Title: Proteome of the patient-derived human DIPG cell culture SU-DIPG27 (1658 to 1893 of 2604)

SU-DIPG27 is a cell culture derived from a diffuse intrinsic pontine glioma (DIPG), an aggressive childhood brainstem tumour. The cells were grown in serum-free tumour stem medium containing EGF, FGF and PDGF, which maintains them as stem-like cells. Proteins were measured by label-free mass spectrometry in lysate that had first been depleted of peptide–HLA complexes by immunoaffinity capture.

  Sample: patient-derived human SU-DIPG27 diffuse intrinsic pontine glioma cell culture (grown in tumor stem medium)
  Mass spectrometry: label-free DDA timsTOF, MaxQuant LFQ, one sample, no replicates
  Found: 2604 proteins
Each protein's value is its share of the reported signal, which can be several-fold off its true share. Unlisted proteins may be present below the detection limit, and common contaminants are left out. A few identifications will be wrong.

1658. NAPA, Alpha-soluble NSF attachment protein | 66 ppm
1659. DNPH1, 5-hydroxymethyl-dUMP N-hydrolase | 66 ppm
1660. GPKOW, G-patch domain and KOW motifs-containing protein | 66 ppm
1661. GPX4, Phospholipid hydroperoxide glutathione peroxidase GPX4 | 65 ppm
1662. PRXL2A, Peroxiredoxin-like 2A | 65 ppm
1663. RNF2, E3 ubiquitin-protein ligase RING2 | 65 ppm
1664. CLASP2, CLIP-associating protein 2 | 65 ppm
1665. GNAS, Guanine nucleotide-binding protein G(s) subunit alpha isoforms XLas | 65 ppm
1666. CPLX1, Complexin-1 | 65 ppm
1667. ITPR2, Inositol 1,4,5-trisphosphate-gated calcium channel ITPR2 | 65 ppm
1668. CTBP2, C-terminal-binding protein 2 | 65 ppm
1669. PDGFRA, Platelet-derived growth factor receptor alpha | 65 ppm
1670. AARS2, Alanine--tRNA ligase, mitochondrial | 65 ppm
1671. FLOT1, Flotillin-1 | 64 ppm
1672. NOC4L, Nucleolar complex protein 4 homolog | 64 ppm
1673. PPP3CA, Protein phosphatase 3 catalytic subunit alpha | 64 ppm
1674. BYSL, Bystin | 64 ppm
1675. HMBS, Porphobilinogen deaminase | 64 ppm
1676. SEC11C, Signal peptidase complex catalytic subunit SEC11C | 64 ppm
1677. VAPB, Vesicle-associated membrane protein-associated protein B/C | 64 ppm
1678. TUSC3, Dolichyl-diphosphooligosaccharide--protein glycosyltransferase subunit TUSC3 | 64 ppm
1679. MTAP, S-methyl-5'-thioadenosine phosphorylase | 64 ppm
1680. GTF3C1, General transcription factor 3C polypeptide 1 | 64 ppm
1681. NUP214, Nuclear pore complex protein Nup214 | 64 ppm
1682. YTHDC1, YTH domain-containing protein 1 | 64 ppm
1683. MSMO1, Methylsterol monooxygenase 1 | 64 ppm
1684. UROD, Uroporphyrinogen decarboxylase | 63 ppm
1685. FTSJ3, pre-rRNA 2'-O-ribose RNA methyltransferase FTSJ3 | 63 ppm
1686. COL5A1, Collagen alpha-1(V) chain | 63 ppm
1687. UHRF1, E3 ubiquitin-protein ligase UHRF1 | 63 ppm
1688. HSPBP1, Hsp70-binding protein 1 | 63 ppm
1689. NRDC, Nardilysin | 63 ppm
1690. KARS1, Lysine--tRNA ligase | 63 ppm
1691. VEZF1, Vascular endothelial zinc finger 1 | 63 ppm
1692. CLU, Clusterin | 63 ppm
1693. MAP4, Microtubule-associated protein 4 | 63 ppm
1694. SLC25A24, Mitochondrial adenyl nucleotide antiporter SLC25A24 | 63 ppm
1695. TMEM245, Transmembrane protein 245 | 63 ppm
1696. TBCD, Tubulin-specific chaperone D | 63 ppm
1697. PXMP2, Peroxisomal membrane protein 2 | 63 ppm
1698. PEPD, Xaa-Pro dipeptidase | 63 ppm
1699. RNASEH2A, Ribonuclease H2 subunit A | 63 ppm
1700. RPF2, Ribosome production factor 2 homolog | 62 ppm
1701. DAD1, Dolichyl-diphosphooligosaccharide--protein glycosyltransferase subunit DAD1 | 62 ppm
1702. MRPL50, Large ribosomal subunit protein mL50 | 62 ppm
1703. ABI2, Abl interactor 2 | 62 ppm
1704. GNA13, Guanine nucleotide-binding protein subunit alpha-13 | 62 ppm
1705. CHD7, Chromodomain-helicase-DNA-binding protein 7 | 62 ppm
1706. PNKP, Bifunctional polynucleotide phosphatase/kinase | 62 ppm
1707. RRS1, Ribosome biogenesis regulatory protein homolog | 62 ppm
1708. PMVK, Phosphomevalonate kinase | 62 ppm
1709. SLC27A4, Long-chain fatty acid transport protein 4 | 62 ppm
1710. UBE2O, (E3-independent) E2 ubiquitin-conjugating enzyme | 62 ppm
1711. BPHL, Serine hydrolase BPHL | 61 ppm
1712. SREK1, Splicing regulatory glutamine/lysine-rich protein 1 | 61 ppm
1713. MACROD1, ADP-ribose glycohydrolase MACROD1 | 61 ppm
1714. DUSP12, Dual specificity protein phosphatase 12 | 61 ppm
1715. TRNT1, CCA tRNA nucleotidyltransferase 1, mitochondrial | 61 ppm
1716. XAB2, Pre-mRNA-splicing factor SYF1 | 61 ppm
1717. DPP3, Dipeptidyl peptidase 3 | 60 ppm
1718. TBRG4, FAST kinase domain-containing protein 4 | 60 ppm
1719. RNF40, E3 ubiquitin-protein ligase BRE1B | 60 ppm
1720. PDXK, Pyridoxal kinase | 60 ppm
1721. WTAP, Pre-mRNA-splicing regulator WTAP | 60 ppm
1722. SEC16A, Protein transport protein Sec16A | 60 ppm
1723. SFSWAP, Splicing factor, suppressor of white-apricot homolog | 60 ppm
1724. BMS1, Ribosome biogenesis protein BMS1 homolog | 60 ppm
1725. RTF1, RNA polymerase-associated protein RTF1 homolog | 60 ppm
1726. DCUN1D5, DCN1-like protein 5 | 60 ppm
1727. NCLN, BOS complex subunit NCLN | 60 ppm
1728. FADS2, Acyl-CoA 6-desaturase | 60 ppm
1729. GNPDA1, Glucosamine-6-phosphate deaminase 1 | 60 ppm
1730. DNM1, Dynamin-1 | 59 ppm
1731. MAZ, Myc-associated zinc finger protein | 59 ppm
1732. PRKAR2B, cAMP-dependent protein kinase type II-beta regulatory subunit | 59 ppm
1733. CNP, 2',3'-cyclic-nucleotide 3'-phosphodiesterase | 59 ppm
1734. TIMM10, Mitochondrial import inner membrane translocase subunit Tim10 | 59 ppm
1735. MCAM, Cell surface glycoprotein MUC18 | 59 ppm
1736. HNRNPLL, Heterogeneous nuclear ribonucleoprotein L-like | 59 ppm
1737. TSNAX, Translin-associated protein X | 59 ppm
1738. UBXN7, UBX domain-containing protein 7 | 59 ppm
1739. AARS1, Alanine--tRNA ligase, cytoplasmic | 59 ppm
1740. AMPD2, AMP deaminase 2 | 59 ppm
1741. RPS6KA3, Ribosomal protein S6 kinase alpha-3 | 59 ppm
1742. ARFGAP1, ADP-ribosylation factor GTPase-activating protein 1 | 59 ppm
1743. MRPL16, Large ribosomal subunit protein uL16m | 59 ppm
1744. DCTN4, Dynactin subunit 4 | 59 ppm
1745. ACOT9, Acyl-coenzyme A thioesterase 9, mitochondrial | 59 ppm
1746. GIPC1, PDZ domain-containing protein GIPC1 | 58 ppm
1747. GALK1, Galactokinase | 58 ppm
1748. CHD8, Chromodomain-helicase-DNA-binding protein 8 | 58 ppm
1749. LGALS3, Galectin-3 | 58 ppm
1750. MAPKAPK2, MAP kinase-activated protein kinase 2 | 58 ppm
1751. ZNF384, Zinc finger protein 384 | 58 ppm
1752. PLAA, Phospholipase A-2-activating protein | 58 ppm
1753. EDC4, Enhancer of mRNA-decapping protein 4 | 58 ppm
1754. ZNF787, Zinc finger protein 787 | 58 ppm
1755. AARSD1, Alanyl-tRNA editing protein Aarsd1 | 58 ppm
1756. ABHD16A, Phosphatidylserine lipase ABHD16A | 58 ppm
1757. GPC2, Glypican-2 | 58 ppm
1758. SEPTIN5, Septin-5 | 58 ppm
1759. PFDN5, Prefoldin subunit 5 | 58 ppm
1760. UCHL5, Ubiquitin carboxyl-terminal hydrolase isozyme L5 | 58 ppm
1761. PIGK, GPI-anchor transamidase | 58 ppm
1762. MFAP1, Microfibrillar-associated protein 1 | 58 ppm
1763. SH3GL1, Endophilin-A2 | 58 ppm
1764. CHMP4B, Charged multivesicular body protein 4b | 57 ppm
1765. SPARC, SPARC | 57 ppm
1766. CTPS2, CTP synthase 2 | 57 ppm
1767. RCOR3, REST corepressor 3 | 57 ppm
1768. FKBP10, Peptidyl-prolyl cis-trans isomerase FKBP10 | 57 ppm
1769. PUM3, Pumilio homolog 3 | 57 ppm
1770. ESYT1, Extended synaptotagmin-1 | 57 ppm
1771. CNOT1, CCR4-NOT transcription complex subunit 1 | 57 ppm
1772. IFIT5, Interferon-induced protein with tetratricopeptide repeats 5 | 57 ppm
1773. PPP1R8, Nuclear inhibitor of protein phosphatase 1 | 57 ppm
1774. ADPGK, ADP-dependent glucokinase | 57 ppm
1775. YLPM1, YLP motif-containing protein 1 | 57 ppm
1776. RRM1, Ribonucleoside-diphosphate reductase large subunit | 57 ppm
1777. SDF4, 45 kDa calcium-binding protein | 57 ppm
1778. ASH2L, Set1/Ash2 histone methyltransferase complex subunit ASH2 | 57 ppm
1779. EIF3E, Eukaryotic translation initiation factor 3 subunit E | 57 ppm
1780. PPP6C, Serine/threonine-protein phosphatase 6 catalytic subunit | 57 ppm
1781. PDS5B, Sister chromatid cohesion protein PDS5 homolog B | 57 ppm
1782. NUP35, Nucleoporin NUP35 | 57 ppm
1783. TPM3, Tropomyosin alpha-3 chain | 57 ppm
1784. CMBL, Carboxymethylenebutenolidase homolog | 57 ppm
1785. SIN3A, Paired amphipathic helix protein Sin3a | 57 ppm
1786. HEXB, Beta-hexosaminidase subunit beta | 57 ppm
1787. ATP6V0A2, V-type proton ATPase 116 kDa subunit a 2 | 57 ppm
1788. QARS1, Glutamine--tRNA ligase | 57 ppm
1789. NUP98, Nuclear pore complex protein Nup98-Nup96 | 57 ppm
1790. OGDH, 2-oxoglutarate dehydrogenase complex component E1 | 56 ppm
1791. GAR1, H/ACA ribonucleoprotein complex subunit 1 | 56 ppm
1792. PCNP, PEST proteolytic signal-containing nuclear protein | 56 ppm
1793. CERS1, Ceramide synthase 1 | 56 ppm
1794. NUP205, Nuclear pore complex protein Nup205 | 56 ppm
1795. CSTF2, Cleavage stimulation factor subunit 2 | 56 ppm
1796. GTF2F2, General transcription factor IIF subunit 2 | 56 ppm
1797. GOSR1, Golgi SNAP receptor complex member 1 | 56 ppm
1798. NDUFA6, NADH dehydrogenase [ubiquinone] 1 alpha subcomplex subunit 6 | 56 ppm
1799. RAE1, mRNA export factor RAE1 | 56 ppm
1800. COPS5, COP9 signalosome complex subunit 5 | 56 ppm
1801. SKIC2, Superkiller complex protein 2 | 56 ppm
1802. MAPK8IP3, C-Jun-amino-terminal kinase-interacting protein 3 | 56 ppm
1803. RPP30, Ribonuclease P protein subunit p30 | 55 ppm
1804. STAT1, Signal transducer and activator of transcription 1-alpha/beta | 55 ppm
1805. PCK2, Phosphoenolpyruvate carboxykinase [GTP], mitochondrial | 55 ppm
1806. LEO1, RNA polymerase-associated protein LEO1 | 55 ppm
1807. CADM1, Cell adhesion molecule 1 | 55 ppm
1808. DPF2, Zinc finger protein ubi-d4 | 55 ppm
1809. INTS13, Integrator complex subunit 13 | 55 ppm
1810. CMTR1, Cap-specific mRNA (nucleoside-2'-O-)-methyltransferase 1 | 55 ppm
1811. KPNA6, Importin subunit alpha-7 | 55 ppm
1812. EMC1, ER membrane protein complex subunit 1 | 55 ppm
1813. GDAP1L1, Ganglioside-induced differentiation-associated protein 1-like 1 | 55 ppm
1814. CYB5R1, NADH-cytochrome b5 reductase 1 | 55 ppm
1815. DFFA, DNA fragmentation factor subunit alpha | 55 ppm
1816. CDK4, Cyclin-dependent kinase 4 | 54 ppm
1817. PBDC1, Protein PBDC1 | 54 ppm
1818. UTP4, U3 small nucleolar RNA-associated protein 4 homolog | 54 ppm
1819. STAG2, Cohesin subunit SA-2 | 54 ppm
1820. CALM1, Calmodulin | 54 ppm
1821. BZW1, eIF5-mimic protein 2 | 54 ppm
1822. SEC24C, Protein transport protein Sec24C | 54 ppm
1823. EXOSC6, Exosome complex component MTR3 | 54 ppm
1824. CDK5, Cyclin-dependent kinase 5 | 54 ppm
1825. TOLLIP, Toll-interacting protein | 54 ppm
1826. PTPN1, Tyrosine-protein phosphatase non-receptor type 1 | 54 ppm
1827. OGA, Protein O-GlcNAcase | 54 ppm
1828. PUS1, Pseudouridylate synthase 1 homolog | 53 ppm
1829. CSTF3, Cleavage stimulation factor subunit 3 | 53 ppm
1830. POLR2G, DNA-directed RNA polymerase II subunit RPB7 | 53 ppm
1831. TRMT2A, tRNA (uracil-5-)-methyltransferase homolog A | 53 ppm
1832. PRPSAP1, Phosphoribosyl pyrophosphate synthase-associated protein 1 | 53 ppm
1833. SRP68, Signal recognition particle subunit SRP68 | 53 ppm
1834. RCOR2, REST corepressor 2 | 53 ppm
1835. SF3B4, Splicing factor 3B subunit 4 | 53 ppm
1836. CNTN1, Contactin-1 | 53 ppm
1837. TIMM23/TIMM23B, Mitochondrial import inner membrane translocase subunit Tim23 | 53 ppm
1838. DMAP1, DNA methyltransferase 1-associated protein 1 | 53 ppm
1839. EIF2B3, Translation initiation factor eIF2B subunit gamma | 53 ppm
1840. RXRG, Retinoic acid receptor RXR-gamma | 53 ppm
1841. CORO1B, Coronin-1B | 53 ppm
1842. EFHD2, EF-hand domain-containing protein D2 | 53 ppm
1843. TMBIM6, Bax inhibitor 1 | 53 ppm
1844. MLLT1, Protein ENL | 52 ppm
1845. P3H1, Prolyl 3-hydroxylase 1 | 52 ppm
1846. XPOT, Exportin-T | 52 ppm
1847. B2M, Beta-2-microglobulin | 52 ppm
1848. MYO1B, Unconventional myosin-Ib | 52 ppm
1849. ZMPSTE24, CAAX prenyl protease 1 homolog | 52 ppm
1850. ATAD3B, ATPase family AAA domain-containing protein 3B | 52 ppm
1851. HAUS6, HAUS augmin-like complex subunit 6 | 52 ppm
1852. TBC1D15, TBC1 domain family member 15 | 52 ppm
1853. HIP1R, Huntingtin-interacting protein 1-related protein | 52 ppm
1854. VPS45, Vacuolar protein sorting-associated protein 45 | 52 ppm
1855. DYRK1A, Dual specificity tyrosine-phosphorylation-regulated kinase 1A | 52 ppm
1856. F13A1, Coagulation factor XIII A chain | 52 ppm
1857. RFC4, Replication factor C subunit 4 | 52 ppm
1858. IGFBP2, Insulin-like growth factor-binding protein 2 | 52 ppm
1859. NOP9, Nucleolar protein 9 | 52 ppm
1860. AIMP1, Aminoacyl tRNA synthase complex-interacting multifunctional protein 1 | 51 ppm
1861. TMTC3, Protein O-mannosyl-transferase TMTC3 | 51 ppm
1862. LSM8, U6 snRNA-associated Sm-like protein LSm8 | 51 ppm
1863. MRPL46, Large ribosomal subunit protein mL46 | 51 ppm
1864. TFCP2, Alpha-globin transcription factor CP2 | 51 ppm
1865. EXOSC3, Exosome complex component RRP40 | 51 ppm
1866. RAB18, Ras-related protein Rab-18 | 51 ppm
1867. MPHOSPH10, U3 small nucleolar ribonucleoprotein protein MPP10 | 51 ppm
1868. MRPL27, Large ribosomal subunit protein bL27m | 51 ppm
1869. WIZ, Protein Wiz | 51 ppm
1870. ACTN1, Alpha-actinin-1 | 51 ppm
1871. SNX3, Sorting nexin-3 | 51 ppm
1872. NAA10, N-alpha-acetyltransferase 10 | 51 ppm
1873. WARS1, Tryptophan--tRNA ligase, cytoplasmic | 51 ppm
1874. MAN2B1, Lysosomal alpha-mannosidase | 51 ppm
1875. ABCB10, ATP-binding cassette sub-family B member 10, mitochondrial | 51 ppm
1876. PRPF38B, Pre-mRNA-splicing factor 38B | 51 ppm
1877. EIF3H, Eukaryotic translation initiation factor 3 subunit H | 51 ppm
1878. CHMP7, Charged multivesicular body protein 7 | 51 ppm
1879. MCMBP, Mini-chromosome maintenance complex-binding protein | 51 ppm
1880. UFC1, Ubiquitin-fold modifier-conjugating enzyme 1 | 51 ppm
1881. AP2A1, AP-2 complex subunit alpha-1 | 50 ppm
1882. YKT6, Synaptobrevin homolog YKT6 | 50 ppm
1883. EHMT2, Histone-lysine N-methyltransferase EHMT2 | 50 ppm
1884. NIT1, Deaminated glutathione amidase | 50 ppm
1885. AP3M1, AP-3 complex subunit mu-1 | 50 ppm
1886. TAMM41, Phosphatidate cytidylyltransferase, mitochondrial | 50 ppm
1887. POLD3, DNA polymerase delta subunit 3 | 50 ppm
1888. LCLAT1, Lysocardiolipin acyltransferase 1 | 50 ppm
1889. UBA6, Ubiquitin-like modifier-activating enzyme 6 | 50 ppm
1890. ADPRS, ADP-ribosylhydrolase ARH3 | 50 ppm
1891. TIGAR, Fructose-2,6-bisphosphatase TIGAR | 50 ppm
1892. HSD17B11, Estradiol 17-beta-dehydrogenase 11 | 50 ppm
1893. NDUFA5, NADH dehydrogenase [ubiquinone] 1 alpha subcomplex subunit 5 | 50 ppm